Candida albicans Dolichyl-phosphate-mannose--protein mannosyltransferase 1 (PMT1)

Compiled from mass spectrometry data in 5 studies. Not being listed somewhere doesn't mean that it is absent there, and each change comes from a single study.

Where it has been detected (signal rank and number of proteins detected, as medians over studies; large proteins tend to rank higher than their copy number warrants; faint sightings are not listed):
  cultured cells	rank 790 of 3600 (3 studies, 670 to 1000)
  bone marrow-derived macrophages (Mus musculus with Candida albicans)	rank 2100 of 9300 (1 study)

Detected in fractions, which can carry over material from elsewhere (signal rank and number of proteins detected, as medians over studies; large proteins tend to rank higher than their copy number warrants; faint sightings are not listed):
  cultured cells, mitochondria	rank 190 of 2000 (1 study)